Rab17 (RAB17, member RAS oncogene family), Rattus norvegicus

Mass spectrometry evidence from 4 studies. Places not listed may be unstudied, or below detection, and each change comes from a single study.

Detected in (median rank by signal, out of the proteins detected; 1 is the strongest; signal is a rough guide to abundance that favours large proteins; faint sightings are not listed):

kidney tubules: no. 1100 of 5900 (1 study)
kidney: no. 2800 of 7600 (2 studies, 2000 to 3500)
glomerulus: no. 3500 of 6200 (1 study)
submandibular gland: no. 3200 of 4700 (1 study)

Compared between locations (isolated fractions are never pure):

tubules vs glomeruli, after ex vivo perifusion — Rattus norvegicus — 7.8-fold higher (n=3)